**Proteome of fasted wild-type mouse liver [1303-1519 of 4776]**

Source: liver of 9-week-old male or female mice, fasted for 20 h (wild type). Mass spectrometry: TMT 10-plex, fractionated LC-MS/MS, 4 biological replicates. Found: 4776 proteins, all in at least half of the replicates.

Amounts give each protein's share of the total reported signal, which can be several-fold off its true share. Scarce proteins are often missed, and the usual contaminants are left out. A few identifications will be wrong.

| rank | gene | protein name | abundance (%) |
| --- | --- | --- | --- |
| 1303 | Nsun2 | RNA cytosine C(5)-methyltransferase NSUN2 | 0.02 |
| 1304 | Dcaf11 | DDB1- and CUL4-associated factor 11 | 0.02 |
| 1305 | Sec24a | Protein transport protein Sec24A | 0.02 |
| 1306 | Sri | Sorcin | 0.02 |
| 1307 | Esyt1 | Extended synaptotagmin-1 | 0.019 |
| 1308 | Hnrnpll | Heterogeneous nuclear ribonucleoprotein L-like | 0.019 |
| 1309 | Vapb | Vesicle-associated membrane protein-associated protein B | 0.019 |
| 1310 | Gpx4 | Phospholipid hydroperoxide glutathione peroxidase GPX4 | 0.019 |
| 1311 | Anxa3 | Annexin A3 | 0.019 |
| 1312 | Grpel1 | GrpE protein homolog 1, mitochondrial | 0.019 |
| 1313 | Atl2 | Atlastin-2 | 0.019 |
| 1314 | Dpp7 | Dipeptidyl peptidase 2 | 0.019 |
| 1315 | Psme2 | Proteasome activator complex subunit 2 | 0.019 |
| 1316 | Tymp | Thymidine phosphorylase | 0.019 |
| 1317 | Clcc1 | Chloride channel CLIC-like protein 1 | 0.019 |
| 1318 | Eif4a3 | Eukaryotic initiation factor 4A-III | 0.019 |
| 1319 | Baiap2 | BAR/IMD domain-containing adapter protein 2 | 0.019 |
| 1320 | Fam83h | Protein FAM83H | 0.019 |
| 1321 | Fxr1 | RNA-binding protein FXR1 | 0.019 |
| 1322 | Abcb10 | ATP-binding cassette sub-family B member 10, mitochondrial | 0.019 |
| 1323 | Mlec | Malectin | 0.019 |
| 1324 | Fkbp2 | Peptidyl-prolyl cis-trans isomerase FKBP2 | 0.019 |
| 1325 | Eefsec | Selenocysteine-specific elongation factor | 0.019 |
| 1326 | Sf3a1 | Splicing factor 3A subunit 1 | 0.019 |
| 1327 | Nub1 | NEDD8 ultimate buster 1 | 0.019 |
| 1328 | Taco1 | Translational activator of cytochrome c oxidase 1 | 0.019 |
| 1329 | Bub3 | Mitotic checkpoint protein BUB3 | 0.019 |
| 1330 | Mipep | Mitochondrial intermediate peptidase | 0.019 |
| 1331 | Golga3 | Golgin subfamily A member 3 | 0.019 |
| 1332 | Rps12 | Small ribosomal subunit protein eS12 | 0.019 |
| 1333 | Dnajc13 | DnaJ heat shock protein family (Hsp40) member C13 | 0.019 |
| 1334 | Psmb5 | Proteasome subunit beta type-5 | 0.019 |
| 1335 | Ssrp1 | FACT complex subunit SSRP1 | 0.019 |
| 1336 | Cnbp | CCHC-type zinc finger nucleic acid binding protein | 0.019 |
| 1337 | Impa1 | Inositol monophosphatase 1 | 0.019 |
| 1338 | Mat2b | Methionine adenosyltransferase 2 subunit beta | 0.019 |
| 1339 | Rpl10a | Large ribosomal subunit protein uL1 | 0.019 |
| 1340 | Col18a1 | Collagen alpha-1(XVIII) chain | 0.019 |
| 1341 | Cryzl2 | Quinone oxidoreductase-like protein 2 | 0.019 |
| 1342 | Pon1 | Serum paraoxonase/arylesterase 1 | 0.019 |
| 1343 | Cavin2 | Caveolae-associated protein 2 | 0.019 |
| 1344 | Slc38a3 | Sodium-coupled neutral amino acid transporter 3 | 0.019 |
| 1345 | Npepl1 | Probable aminopeptidase NPEPL1 | 0.019 |
| 1346 | Hnmt | Histamine N-methyltransferase | 0.019 |
| 1347 | Iscu | Iron-sulfur cluster assembly enzyme ISCU | 0.019 |
| 1348 | Sorbs1 | Sorbin and SH3 domain-containing protein 1 | 0.019 |
| 1349 | Aimp2 | Aminoacyl tRNA synthase complex-interacting multifunctional protein 2 | 0.019 |
| 1350 | Ybx1 | Y-box-binding protein 1 | 0.019 |
| 1351 | Optn | Optineurin | 0.019 |
| 1352 | Taok3 | Serine/threonine-protein kinase TAO3 | 0.019 |
| 1353 | Atp5mg | ATP synthase F(0) complex subunit g, mitochondrial | 0.019 |
| 1354 | Gstt3 | Glutathione S-transferase theta-3 | 0.019 |
| 1355 | Cyp2c37 | Cytochrome P450 2C37 | 0.019 |
| 1356 | Ap1m1 | AP-1 complex subunit mu-1 | 0.019 |
| 1357 | Ccar2 | Cell cycle and apoptosis regulator protein 2 | 0.019 |
| 1358 | Eif2b3 | Eukaryotic translation initiation factor 2B, subunit 3 | 0.019 |
| 1359 | Impdh2 | Inosine-5'-monophosphate dehydrogenase 2 | 0.019 |
| 1360 | Khdrbs1 | KH domain-containing, RNA-binding, signal transduction-associated protein 1 | 0.019 |
| 1361 | Mat2a | S-adenosylmethionine synthase isoform type-2 | 0.019 |
| 1362 | Cox6c | Cytochrome c oxidase subunit 6C | 0.019 |
| 1363 | Scrib | Protein scribble homolog | 0.019 |
| 1364 | Cltb | Clathrin light chain B | 0.019 |
| 1365 | Ppid | Peptidyl-prolyl cis-trans isomerase D | 0.019 |
| 1366 | Nploc4 | Nuclear protein localization protein 4 homolog | 0.019 |
| 1367 | Nfs1 | Cysteine desulfurase | 0.019 |
| 1368 | Tuba4a | Tubulin alpha-4A chain | 0.019 |
| 1369 | Cul1 | Cullin-1 | 0.019 |
| 1370 | Tor1aip1 | Torsin-1A-interacting protein 1 | 0.019 |
| 1371 | Apoa5 | Apolipoprotein A-V | 0.019 |
| 1372 | Ctsf | Cathepsin F | 0.019 |
| 1373 | F12 | Coagulation factor XII | 0.019 |
| 1374 | Rbm3 | RNA-binding protein 3 | 0.019 |
| 1375 | Ywhab | 14-3-3 protein beta/alpha | 0.019 |
| 1376 | Psip1 | PC4 and SFRS1-interacting protein | 0.019 |
| 1377 | Mif | Macrophage migration inhibitory factor | 0.018 |
| 1378 | Adi1 | Acireductone dioxygenase | 0.018 |
| 1379 | Psmd9 | 26S proteasome non-ATPase regulatory subunit 9 | 0.018 |
| 1380 | Slco1a1 | Solute carrier organic anion transporter family member 1A1 | 0.018 |
| 1381 | Ttr | Transthyretin | 0.018 |
| 1382 | Nup98 | Nuclear pore complex protein Nup98-Nup96 | 0.018 |
| 1383 | Iah1 | Isoamyl acetate-hydrolyzing esterase 1 homolog | 0.018 |
| 1384 | Pgp | Glycerol-3-phosphate phosphatase | 0.018 |
| 1385 | H2-Q10 | H-2 class I histocompatibility antigen, Q10 alpha chain | 0.018 |
| 1386 | Ssr4 | Translocon-associated protein subunit delta | 0.018 |
| 1387 | Mtx1 | Metaxin-1 | 0.018 |
| 1388 | Ndufa6 | NADH dehydrogenase [ubiquinone] 1 alpha subcomplex subunit 6 | 0.018 |
| 1389 | Tecr | Very-long-chain enoyl-CoA reductase | 0.018 |
| 1390 | Dek | Protein DEK | 0.018 |
| 1391 | Gsta4 | Glutathione S-transferase A4 | 0.018 |
| 1392 | Xrn2 | 5'-3' exoribonuclease 2 | 0.018 |
| 1393 | Rpl28 | Large ribosomal subunit protein eL28 | 0.018 |
| 1394 | Trip11 | Thyroid hormone receptor interactor 11 | 0.018 |
| 1395 | Smarcc2 | SWI/SNF complex subunit SMARCC2 | 0.018 |
| 1396 | Ktn1 | Kinectin | 0.018 |
| 1397 | Fkbp3 | Peptidyl-prolyl cis-trans isomerase FKBP3 | 0.018 |
| 1398 | Itsn1 | Intersectin-1 | 0.018 |
| 1399 | Gpld1 | Phosphatidylinositol-glycan-specific phospholipase D | 0.018 |
| 1400 | Gfm2 | Ribosome-releasing factor 2, mitochondrial | 0.018 |
| 1401 | Cfl2 | Cofilin-2 | 0.018 |
| 1402 | Ggcx | Vitamin K-dependent gamma-carboxylase | 0.018 |
| 1403 | Lman2 | Vesicular integral-membrane protein VIP36 | 0.018 |
| 1404 | Gigyf2 | GRB10-interacting GYF protein 2 | 0.018 |
| 1405 | Pygb | Glycogen phosphorylase, brain form | 0.018 |
| 1406 | Psmd4 | 26S proteasome non-ATPase regulatory subunit 4 | 0.018 |
| 1407 | Pelo | Protein pelota homolog | 0.018 |
| 1408 | Gpd1l | Glycerol-3-phosphate dehydrogenase 1-like protein | 0.018 |
| 1409 | Psmb10 | Proteasome subunit beta type-10 | 0.018 |
| 1410 | Casp8 | Caspase-8 | 0.018 |
| 1411 | Macroh2a1 | Core histone macro-H2A.1 | 0.018 |
| 1412 | Myh11 | Myosin-11 | 0.018 |
| 1413 | Alyref | THO complex subunit 4 | 0.018 |
| 1414 | Ubxn4 | UBX domain-containing protein 4 | 0.018 |
| 1415 | Eif2s2 | Eukaryotic translation initiation factor 2 subunit 2 | 0.018 |
| 1416 | Ugt2b36 | UDP-glucuronosyltransferase | 0.018 |
| 1417 | Fkbp8 | Peptidyl-prolyl cis-trans isomerase FKBP8 | 0.018 |
| 1418 | S100a11 | Protein S100-A11 | 0.018 |
| 1419 | G3bp1 | Ras GTPase-activating protein-binding protein 1 | 0.018 |
| 1420 | Habp4 | Intracellular hyaluronan-binding protein 4 | 0.018 |
| 1421 | Ola1 | Obg-like ATPase 1 | 0.018 |
| 1422 | Mtif2 | Translation initiation factor IF-2, mitochondrial | 0.018 |
| 1423 | Lin7c | Protein lin-7 homolog C | 0.018 |
| 1424 | Nup155 | Nuclear pore complex protein Nup155 | 0.018 |
| 1425 | Golim4 | Golgi integral membrane protein 4 | 0.018 |
| 1426 | Blvra | Biliverdin reductase A | 0.018 |
| 1427 | Mprip | Myosin phosphatase Rho-interacting protein | 0.018 |
| 1428 | Ighm | Immunoglobulin heavy constant mu | 0.018 |
| 1429 | Psma5 | Proteasome subunit alpha type-5 | 0.018 |
| 1430 | Ppp5c | Serine/threonine-protein phosphatase 5 | 0.018 |
| 1431 | Rnf114 | E3 ubiquitin-protein ligase RNF114 | 0.018 |
| 1432 | Dctn2 | Dynactin subunit 2 | 0.018 |
| 1433 | Gusb | Beta-glucuronidase | 0.018 |
| 1434 | H2-L | H-2 class I histocompatibility antigen, L-D alpha chain | 0.018 |
| 1435 | Ubxn1 | UBX domain-containing protein 1 | 0.018 |
| 1436 | Clpp | ATP-dependent Clp protease proteolytic subunit, mitochondrial | 0.018 |
| 1437 | Mfn2 | Mitofusin-2 | 0.018 |
| 1438 | Scrn2 | Secernin-2 | 0.018 |
| 1439 | Aspg | 60 kDa lysophospholipase | 0.018 |
| 1440 | Ddx19a | ATP-dependent RNA helicase DDX19A | 0.018 |
| 1441 | Mtor | Serine/threonine-protein kinase mTOR | 0.018 |
| 1442 | Snrpb | Small nuclear ribonucleoprotein-associated protein B | 0.018 |
| 1443 | Ccdc22 | Coiled-coil domain-containing protein 22 | 0.018 |
| 1444 | Igf2r | Cation-independent mannose-6-phosphate receptor | 0.018 |
| 1445 | Manf | Mesencephalic astrocyte-derived neurotrophic factor | 0.018 |
| 1446 | Pex6 | Peroxisomal ATPase PEX6 | 0.018 |
| 1447 | Phpt1 | 14 kDa phosphohistidine phosphatase | 0.018 |
| 1448 | Mrps9 | Small ribosomal subunit protein uS9m | 0.018 |
| 1449 | Timm50 | Mitochondrial import inner membrane translocase subunit TIM50 | 0.018 |
| 1450 | Ptcd3 | Small ribosomal subunit protein mS39 | 0.018 |
| 1451 | Ppip5k2 | Inositol hexakisphosphate and diphosphoinositol-pentakisphosphate kinase 2 | 0.018 |
| 1452 | Lypla1 | Acyl-protein thioesterase 1 | 0.018 |
| 1453 | Pdlim1 | PDZ and LIM domain protein 1 | 0.018 |
| 1454 | Pafah2 | Platelet-activating factor acetylhydrolase 2, cytoplasmic | 0.018 |
| 1455 | Srsf10 | Serine/arginine-rich splicing factor 10 | 0.018 |
| 1456 | Napa | Alpha-soluble NSF attachment protein | 0.018 |
| 1457 | Cox7a2 | Cytochrome c oxidase subunit 7A2, mitochondrial | 0.018 |
| 1458 | Slc25a25 | Mitochondrial adenyl nucleotide antiporter SLC25A25 | 0.018 |
| 1459 | Afm | Afamin | 0.018 |
| 1460 | Rab18 | Ras-related protein Rab-18 | 0.017 |
| 1461 | Osbp | Oxysterol-binding protein 1 | 0.017 |
| 1462 | Actc1 | Actin, alpha cardiac muscle 1 | 0.017 |
| 1463 | Irgm1 | Immunity-related GTPase family M protein 1 | 0.017 |
| 1464 | Akr1c19 | Aldo-keto reductase family 1, member C19 | 0.017 |
| 1465 | Sec16a | Protein transport protein Sec16A | 0.017 |
| 1466 | Nudt19 | Acyl-coenzyme A diphosphatase NUDT19 | 0.017 |
| 1467 | Slc4a1 | Band 3 anion transport protein | 0.017 |
| 1468 | Srm | Spermidine synthase | 0.017 |
| 1469 | Cox5a | Cytochrome c oxidase subunit 5A, mitochondrial | 0.017 |
| 1470 | Col1a2 | Collagen alpha-2(I) chain | 0.017 |
| 1471 | Pak2 | Serine/threonine-protein kinase PAK 2 | 0.017 |
| 1472 | Gns | N-acetylglucosamine-6-sulfatase | 0.017 |
| 1473 | Trip12 | E3 ubiquitin-protein ligase TRIP12 | 0.017 |
| 1474 | Ndufs6 | NADH dehydrogenase [ubiquinone] iron-sulfur protein 6, mitochondrial | 0.017 |
| 1475 | Ifi47 | GTP-binding protein | 0.017 |
| 1476 | Mylk | Myosin light chain kinase, smooth muscle | 0.017 |
| 1477 | Clmn | Calmin | 0.017 |
| 1478 | Luc7l3 | Luc7-like protein 3 | 0.017 |
| 1479 | Skic2 | Superkiller complex protein 2 | 0.017 |
| 1480 | Abca6 | ATP-binding cassette sub-family A member 6 | 0.017 |
| 1481 | Abcc6 | ATP-binding cassette sub-family C member 6 | 0.017 |
| 1482 | Polr2b | DNA-directed RNA polymerase II subunit RPB2 | 0.017 |
| 1483 | Azgp1 | Zinc-alpha-2-glycoprotein | 0.017 |
| 1484 | Nedd8 | Ubiquitin-like protein NEDD8 | 0.017 |
| 1485 | Capza1 | F-actin-capping protein subunit alpha-1 | 0.017 |
| 1486 | Pnkp | Bifunctional polynucleotide phosphatase/kinase | 0.017 |
| 1487 | Pfdn6 | Prefoldin subunit 6 | 0.017 |
| 1488 | Slco1b2 | Solute carrier organic anion transporter family member 1B2 | 0.017 |
| 1489 | Ighg2c | Immunoglobulin heavy constant gamma 2C | 0.017 |
| 1490 | Ifi204 | Interferon-activable protein 204 | 0.017 |
| 1491 | Pex5 | Peroxisomal targeting signal 1 receptor | 0.017 |
| 1492 | Nop56 | Nucleolar protein 56 | 0.017 |
| 1493 | Atg7 | Ubiquitin-like modifier-activating enzyme ATG7 | 0.017 |
| 1494 | Ssr3 | Translocon-associated protein subunit gamma | 0.017 |
| 1495 | Rps7 | Small ribosomal subunit protein eS7 | 0.017 |
| 1496 | Mvk | Mevalonate kinase | 0.017 |
| 1497 | Sult1d1 | Sulfotransferase 1 family member D1 | 0.017 |
| 1498 | Xpo7 | Exportin-7 | 0.017 |
| 1499 | Snw1 | SNW domain-containing protein 1 | 0.017 |
| 1500 | Acot13 | Acyl-coenzyme A thioesterase 13 | 0.017 |
| 1501 | Nudcd2 | NudC domain-containing protein 2 | 0.017 |
| 1502 | Itgb3 | Integrin beta-3 | 0.017 |
| 1503 | Baiap2l1 | BAR/IMD domain-containing adapter protein 2-like 1 | 0.017 |
| 1504 | Trim14 | Tripartite motif-containing protein 14 | 0.017 |
| 1505 | Rpl7 | Large ribosomal subunit protein uL30 | 0.017 |
| 1506 | Lmo7 | LIM domain only 7 | 0.017 |
| 1507 | Emc8 | ER membrane protein complex subunit 8 | 0.017 |
| 1508 | Lgals1 | Galectin-1 | 0.017 |
| 1509 | Clip1 | CAP-Gly domain-containing linker protein 1 | 0.017 |
| 1510 | Vps26b | Vacuolar protein sorting-associated protein 26B | 0.017 |
| 1511 | Rplp2 | Large ribosomal subunit protein P2 | 0.017 |
| 1512 | Nid2 | Nidogen-2 | 0.017 |
| 1513 | Skic3 | Superkiller complex protein 3 | 0.017 |
| 1514 | Rab2a | Ras-related protein Rab-2A | 0.017 |
| 1515 | Rpl22 | Large ribosomal subunit protein eL22 | 0.017 |
| 1516 | Deptor | DEP domain-containing mTOR-interacting protein | 0.017 |
| 1517 | Echdc1 | Ethylmalonyl-CoA decarboxylase | 0.017 |
| 1518 | Rpl18a | Large ribosomal subunit protein eL20 | 0.017 |
| 1519 | Ptbp3 | Polypyrimidine tract-binding protein 3 | 0.017 |